## Chchd4 – Mitochondrial intermembrane space import and assembly protein 40, Mus musculus

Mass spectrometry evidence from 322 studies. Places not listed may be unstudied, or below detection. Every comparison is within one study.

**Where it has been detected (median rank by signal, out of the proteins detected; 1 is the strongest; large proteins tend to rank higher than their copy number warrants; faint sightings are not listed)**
- hepatoma cells: no. 410 of 8600 (1 study)
- renal proximal tubule cells: no. 290 of 2000 (1 study)
- liver-recruited macrophages: no. 610 of 4600 (1 study)
- Hoxb8-derived macrophages: no. 630 of 4300 (1 study)
- hepatocytes: no. 600 of 3900 (3 studies, 380 to 1900)
- BV-2 cells: no. 1000 of 6100 (4 studies, 830 to 2600)
- Hepa 1-6 cells: no. 1100 of 4500 (1 study)
- glomerulus: no. 1300 of 6200 (2 studies, 800 to 1700)
- pancreatic cancer organoids: no. 1200 of 5100 (1 study)
- intestine: no. 1500 of 7600 (3 studies, 830 to 2200)
- kidney cortex: no. 720 of 1700 (1 study)
- small cell lung cancer cells: no. 1400 of 5700 (1 study)
- lung tumor: no. 1400 of 5500 (1 study)
- CT26 cells: no. 890 of 2100 (1 study)
- pluripotent stem cells: no. 1600 of 7000 (1 study)
- pancreatic cancer cells: no. 1700 of 7100 (1 study)
- right ventricle: no. 1400 of 4900 (3 studies, 1200 to 1700)
- KP-1 cells: no. 1200 of 3600 (1 study)
- KPK cells: no. 1200 of 3700 (1 study)
- left ventricle: no. 1500 of 4900 (4 studies, 1100 to 2700)
- brown adipose tissue: no. 1500 of 4500 (6 studies, 690 to 4400)
- kidney: no. 1500 of 4500 (18 studies, middle half 1200 to 1800)
- CD8+ T cells: no. 1900 of 7100 (5 studies, 1600 to 5200)
- intestinal epithelial cells: no. 2000 of 7300 (1 study)
- AML12 cells: no. 1500 of 4100 (1 study)
- stomach: no. 2200 of 8000 (2 studies, 1700 to 2600)
- mast cells: no. 2000 of 6600 (1 study)
- spinal cord stem cell cultures: no. 2200 of 7700 (1 study)
- Hoxb8 progenitor cells: no. 1700 of 4800 (1 study)
- RAW264.7 cells: no. 1800 of 5100 (2 studies, 1600 to 1900)
- preCFU-E bone marrow progenitors: no. 1700 of 4400 (1 study)
- heart left ventricle: no. 1200 of 2200 (4 studies, 1000 to 1800)
- kidney medullary cells: no. 1700 of 4200 (1 study)
- macrophages: no. 2000 of 5500 (2 studies, 990 to 2900)
- cortex: no. 1800 of 4600 (2 studies, 1500 to 2100)
- embryonic stem cells: no. 1900 of 4900 (20 studies, middle half 1400 to 2400)
- jejunum: no. 2200 of 6700 (2 studies, 2000 to 2400)
- muscle stem cells: no. 2100 of 5900 (2 studies, 1600 to 2600)
- mIMCD-3 cells: no. 2000 of 5100 (2 studies, 1600 to 2300)
- leukemia stem cells: no. 2200 of 6100 (2 studies, 2000 to 2300)
- liver: no. 2000 of 5200 (36 studies, middle half 1500 to 2600)
- blood progenitor cells: no. 2600 of 8300 (1 study)
- heart: no. 1700 of 3700 (23 studies, middle half 1400 to 2000)
- gonadal white adipocytes: no. 2500 of 7600 (1 study)
- 4-cell embryo: no. 1300 of 2000 (1 study)
- kidney glomerulus: no. 2700 of 8800 (1 study)
- primary myoblasts: no. 1900 of 4100 (1 study)
- 2-cell embryo: no. 1400 of 2200 (1 study)
- preMegE bone marrow progenitors: no. 1900 of 4200 (1 study)
- IMG microglial cells: no. 2600 of 7700 (2 studies, 2400 to 2800)
- MIN6 cells: no. 2700 of 8300 (1 study)
- full-grown oocytes: no. 1400 of 2200 (1 study)
- colon: no. 2900 of 8800 (3 studies, 1900 to 3500)
- spermatocytes: no. 2600 of 7000 (1 study)
- N9 microglia: no. 2500 of 6300 (1 study)
- Ba/F3 cells: no. 2100 of 4300 (2 studies, 1800 to 2400)
- activated splenocytes: no. 2300 of 5000 (1 study)
- lung: no. 2400 of 5700 (6 studies, 1900 to 4400)
- cancer-associated fibroblasts: no. 2400 of 5500 (1 study)
- submandibular gland: no. 2000 of 3900 (1 study)
- sublingual gland: no. 2000 of 3900 (1 study)
- left atrium: no. 2400 of 5500 (1 study)
- right atrium: no. 2500 of 5500 (1 study)
- immortalized bone marrow-derived macrophages: no. 2100 of 3900 (2 studies, 1700 to 2500)
- round spermatids: no. 2700 of 6100 (2 studies, 1900 to 3400)
- brain: no. 2700 of 6100 (15 studies, middle half 2500 to 3500)
- splenic red pulp macrophages: no. 2800 of 6400 (1 study)
- intestinal organoids: no. 2300 of 4400 (2 studies, 1400 to 3300)
- ovary: no. 3000 of 6900 (2 studies, 2000 to 4000)
- marginal zone B cells: no. 2500 of 4900 (1 study)
- pancreatic islets: no. 2700 of 5700 (2 studies, 2400 to 3000)
- splenic marginal zone B cells: no. 2500 of 4900 (1 study)
- embryonic fibroblasts: no. 2700 of 5500 (14 studies, middle half 2200 to 3900)
- spleen: no. 3200 of 7900 (6 studies, 2300 to 4300)
- NCU10K cells: no. 2200 of 3600 (1 study)
- retinal progenitor cells: no. 2500 of 4700 (1 study)
- epididymal white adipose tissue: no. 2600 of 4800 (1 study)
- bone marrow-derived macrophages: no. 3100 of 7100 (4 studies, 1600 to 5300)
- hippocampus: no. 2500 of 4500 (13 studies, middle half 1600 to 2800)
- muscle: no. 2200 of 3500 (1 study)
- cortical neurons: no. 2900 of 6000 (3 studies, 1500 to 4100)
- diaphragm: no. 3000 of 6100 (1 study)
- podocytes: no. 3300 of 7400 (1 study)
- peritoneal exudate cells: no. 2700 of 4700 (1 study)
- spermatogonia: no. 3300 of 7300 (1 study)
- alveolar type 2 cells: no. 2400 of 3700 (1 study)
- distal colon: no. 3000 of 6000 (1 study)
- soleus muscle: no. 2400 of 3800 (2 studies, 1400 to 3400)
- MutuDC cells: no. 3200 of 6400 (1 study)
- AML cells: no. 3000 of 5600 (1 study)
- kidney tubules: no. 3100 of 6100 (2 studies)
- small intestine: no. 3300 of 6900 (1 study)
- microglia: no. 3100 of 6000 (3 studies, 1800 to 4100)
- B16 cells: no. 3000 of 5600 (1 study)
- proximal colon: no. 3100 of 5900 (1 study)
- femur: no. 3200 of 6200 (1 study)
- reprogrammed hepatocytes: no. 2500 of 3800 (1 study)
- lung adenocarcinoma cells: no. 3000 of 5500 (1 study)
- cerebral cortex: no. 3300 of 6600 (5 studies, 1200 to 5500)
- striatum: no. 3500 of 7200 (4 studies, 570 to 5900)
- skin fibroblasts: no. 3000 of 5400 (1 study)
- T cells: no. 3400 of 6800 (2 studies, 2700 to 4100)
- aorta: no. 2900 of 4800 (1 study)
- ileum: no. 3200 of 6100 (1 study)
- LLC cells: no. 3100 of 5500 (1 study)
- colon epithelial cells: no. 3200 of 5800 (4 studies, 1500 to 3600)
- cortico-hippocampal neurons: no. 2600 of 3800 (1 study)
- thymus: no. 3800 of 8000 (1 study)
- GT1-7 cells: no. 2600 of 3700 (1 study)
- cecum: no. 2800 of 4200 (1 study)
- cytotoxic T cells: no. 3500 of 6700 (4 studies, 2700 to 4300)
- prefrontal cortex: no. 3000 of 4900 (2 studies, 2900 to 3100)
- posterior presomitic mesoderm: no. 3700 of 7400 (1 study)
- gastric epithelial cells: no. 2900 of 4400 (1 study)
- NIH-3T3 cells: no. 3400 of 5800 (2 studies, 3100 to 3700)
- Neuro-2a cells: no. 3400 of 5500 (2 studies, 1500 to 5200)
- lymph node T cells: no. 3800 of 7000 (1 study)
- thalamus: no. 4300 of 8800 (1 study)
- pelvis: no. 3600 of 6100 (1 study)
- NSC-34 cells: no. 3700 of 6300 (1 study)
- testis: no. 3900 of 7200 (5 studies, 2900 to 4600)
- anterior presomitic mesoderm: no. 4100 of 7500 (1 study)
- peritoneal mast cells: no. 3200 of 4700 (1 study)
- CGR8 cells: no. 3600 of 6000 (1 study)
- fibroblasts: no. 3800 of 6400 (2 studies, 2700 to 4800)
- iKras PDAC cells: no. 3400 of 5100 (1 study)
- E0771 cells: no. 3700 of 6000 (1 study)
- somites: no. 4200 of 7500 (1 study)
- B cells: no. 3800 of 6000 (1 study)
- CD4+ T cells: no. 4100 of 7100 (5 studies, 2300 to 4500)
- neural retina: no. 3600 of 5300 (1 study)
- neuroblastoma tumor: no. 4500 of 8200 (2 studies, 3500 to 5400)
- forearm bone: no. 4100 of 6400 (1 study)
- cardiac outflow tract: no. 4100 of 6200 (1 study)
- neural stem cells: no. 4300 of 6500 (2 studies, 2500 to 6000)
- retina: no. 4700 of 7700 (1 study)
- pancreas: no. 4900 of 7900 (1 study)
- hypothalamus: no. 4400 of 6300 (3 studies, 3800 to 4800)
- peritoneal macrophages: no. 4600 of 6800 (1 study)
- ML-1 cells: no. 4700 of 7000 (1 study)
- Th2 cells: no. 4800 of 7200 (1 study)
- glomeruli: no. 5900 of 9700 (1 study)

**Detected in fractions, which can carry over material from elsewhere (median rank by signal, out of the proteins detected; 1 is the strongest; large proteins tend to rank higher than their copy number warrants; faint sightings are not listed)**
- RAW264.7 cells, extracellular vesicles: no. 240 of 930 (1 study)
- embryonic stem cells, nucleus: no. 790 of 6700 (1 study)
- mesothelial cells, membranes: no. 960 of 6000 (1 study)
- primary hepatocytes, culture medium: no. 810 of 2900 (1 study)
- gonadal white adipocytes, culture medium: no. 1300 of 6900 (1 study)
- cortical neuron soma, soma: no. 1400 of 5800 (1 study)
- kidney, nuclear extract: no. 1900 of 7200 (1 study)
- brain microvessels, microvascular fragments: no. 2600 of 9100 (1 study)

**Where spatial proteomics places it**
- mitochondrion: cortical neurons, primary neurons, E14TG2a cells

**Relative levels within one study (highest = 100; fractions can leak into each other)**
- right ventricle 100, left ventricle 96, right atrium 47, left atrium 45
- kidney 100, lung 14, spleen 8, thymus 7
- BV-2 cells 100, microglia 7, cultured microglia 6
- fractions of 4T1 cells: motile vesicles 100, blebbisomes 54, 2800 g pellet 20, large extracellular vesicles 12

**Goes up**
- 50 uM H2O2 for 12 h vs untreated — mouse 661W photoreceptor-derived cells — 2x (n=3)
- activated vs naive — primary B cells from mouse lymph nodes — 3.4x (n=3)
- LPS and IL-4 (24 h) vs naive — CD19+ B cells sorted from lymph nodes of adult C57BL/6 mice — 2.6x (n=3)
- anti-CD40 (40 h) vs naive — B cells purified from lymph nodes of adult C57BL/6 mice — 5x (n=3)
- anti-CD40 + IL-4 (40 h) vs naive — B cells purified from lymph nodes of adult C57BL/6 mice — 2.4x (n=3)
- anti-IgM (40 h) vs naive — B cells purified from lymph nodes of adult C57BL/6 mice — 5.9x (n=3)
- anti-IgM + anti-CD40 (40 h) vs naive — B cells purified from lymph nodes of adult C57BL/6 mice — 7.1x (n=3); this study has 2 more such comparisons
- 4 weeks vs 1 week of age — brain of C57BL/6J mice — 1.9x (n=9)
- cold (6 °C) for 24 h vs thermoneutrality (30 °C) — crude mitochondrial fraction from brown adipose tissue of adult mice — 2.3x (n=3)
- cold (6 °C) for 3 days vs thermoneutrality (30 °C) — crude mitochondrial fraction from brown adipose tissue of adult mice — 1.9x (n=3)
- cold (6 °C) for 7 days vs thermoneutrality (30 °C) — crude mitochondrial fraction from brown adipose tissue of adult mice — 1.7x (n=3)
- CD3/CD28 activation for 48 h vs non-stimulated, empty vector — primary CD4+ T cells from mice transduced with an empty vector — 1.6x (n=4)
- CYLD-deficient vs wild-type, day 3 of reprogramming — mouse embryonic fibroblasts and early iPSC colonies during reprogramming with Yamanaka factors — 1.6x (n=3)
- Ssbp1 knockout vs control — ultrapure mitochondria isolated from hearts of 17-week-old mice — 2.9x (n=5)
- heterozygous Chchd10 mutant knock-in vs wild type — heart tissue of mice — 1.4x (n=4)
- Twnk knockout vs control — Percoll-purified mitochondria from hearts of mice — 1.7x (n=3)
- high-fat diet-induced obesity vs chow-fed control — inguinal white adipose tissue of adult male C57BL/6J mice — 1.8x (n=5)
- 4 weeks vs 1 week of age — kidney of C57BL/6J mice — 2.7x (n=10)
- liver-specific Lonp1 knockout vs wild type — liver of mice — 3.2x (n=3)
- cold (5 °C) vs thermoneutral (30 °C), 3 weeks — liver of male C57BL/6J mice — 1.6x (n=8)
- hepatocyte-specific Atg7 knockout vs control — cytoplasmic fraction of livers from 3-month-old C57BL/6 mice — 1.5x
- long-acting glucagon analogue vs vehicle, chow diet — liver of mice — 1.7x (n=4)
- low arginine vs normal arginine medium, both with DMSO — mouse MBEC4 brain microvascular endothelial cells — 1.5x (n=3)
- low arginine vs normal arginine medium, both with GCN2iB — mouse MBEC4 brain microvascular endothelial cells — 1.5x (n=3)
- cold (5 °C) vs thermoneutral (30 °C), 3 weeks — subcutaneous white adipose tissue of male C57BL/6J mice — 2.7x (n=5)
- IL-1β and IL-23 (psoriatic) vs IL-7 alone (homeostatic) — in vitro-expanded IL-17-producing γδ T cells from mouse lymph nodes — 1.5x (n=12)

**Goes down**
- trametinib plus nintedanib (3 days) vs untreated — secreted proteins in concentrated culture supernatant of mouse 9091 pancreatic cancer cells — 1.9x (n=3)
- adenine-induced chronic kidney disease vs control diet, both vehicle-treated — tibial bone marrow of adult male C57BL/6JCrl mice — 1.6x (n=5)
- CRM12 C. rodentium-attached cells (6 dpi) vs uninfected — EpCAM+ colonic epithelial cells sorted from distal colon of C57BL/6 mice — 1.9x (n=3)
- Usp30 knockout vs wild type, IL-2 maintained — in vitro activated cytotoxic T lymphocytes from mouse, maintained in IL-2 — 5.4x (n=4)
- Usp30 knockout vs wild type, both restimulated with anti-CD3 for 4.5 h — in vitro activated cytotoxic T lymphocytes from mouse, maintained in IL-2 — 4.9x (n=4)
- 72 h of epiblast-like cell induction vs untreated — mouse embryonic stem cells (E14TG2a) differentiated towards epiblast-like cells — 2.7x (n=4)
- serum/LIF steady state vs 2iL ground state — mouse E14Tg2a embryonic stem cells — 1.9x (n=3)
- cyclopiazonic acid (36 h) vs untreated — cranial motor neurons induced from mouse embryonic stem cells — 1.5x (n=2)
- day 4 neutrophils vs day 0 progenitors, control cells — neutrophils differentiated from mouse Hoxb8 cells for 4 days vs mouse Hoxb8 cell-derived progenitors, before differentiation — quantified only in d0 control (n=3)
- transfected Kdo2-lipid A (1 ng/mL, 24 h) vs untreated — immortalized bone-marrow-derived macrophages from mice — 3.2x (n=3)
- Pam3CSK4 priming then transfected Kdo2-lipid A vs untreated — immortalized bone-marrow-derived macrophages from mice — 1.7x (n=3)
- unilateral ureteral obstruction vs sham operation — kidney of adult mice — 2.4x (n=5)
- postnatal day 1 vs embryonic day 15.5, wild type — whole lenses of postnatal day 1 C57BL/6J mice vs whole lenses of embryonic day 15.5 C57BL/6J mice — 1.7x (n=3)
- LPS-induced acute lung injury vs saline control — lung tissue of adult male ICR mice — 1.9x (n=3)
- cerulein-induced acute pancreatitis vs sham — pancreas of mice — 1.6x (n=6)
- 24 h 2D culture of primary hepatocytes vs whole liver — primary hepatocytes isolated from liver of adult male C57BL/6NTac mice and 2D-cultured vs liver of adult male C57BL/6NTac mice — 6.2x (n=8)
- round spermatids vs late diplotene spermatocytes — sorted male germ cells from mouse testis — 1.6x (n=3)

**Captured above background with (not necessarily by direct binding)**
- APEX2-CDK3 proximity labeling vs control AAV — biotin-phenol proximity-labeled streptavidin pull-downs from AAV-infected primary mouse cortical neurons — quantified only in APEX2-CDK3 (n=3)
- SSBP1 antibody vs PABPC1 antibody — antibody-guided proximity-labeling pull-downs from mouse RAW264.7 macrophage cells — 3.5x (n=3)

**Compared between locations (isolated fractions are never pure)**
- MoVes vs large EVs — extracellular vesicles from mouse 4T1 breast cancer cells — 7.3x higher (n=3)
- kidney vs liver — Mus musculus mitochondria — 3.1x higher (n=5)
- kidney vs liver, ZT4 — Mus musculus nuclear extract — 2.5x higher (n=3)
- left atrium vs left ventricle — heart tissue of mice — 2x lower (n=3)
- lung vs kidney — Mus musculus — 8.1x lower (n=3)
- pDC vs cDC1 — Mus musculus — 1.8x higher (n=4)
- pDC vs cDC2 — Mus musculus — 1.9x higher (n=4)
- right atrium vs right ventricle — heart tissue of mice — 2x lower (n=3)